# ecsit, ECSIT homolog (Drosophila) in Danio rerio

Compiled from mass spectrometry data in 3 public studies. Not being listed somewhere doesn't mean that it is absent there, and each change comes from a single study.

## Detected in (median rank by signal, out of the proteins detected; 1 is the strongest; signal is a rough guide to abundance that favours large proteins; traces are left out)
embryo; #3000 of 7700 (1 study)
ventricle; #2800 of 5000 (1 study)
atrium; #3400 of 5300 (1 study)
larval trunk; #4400 of 6800 (1 study)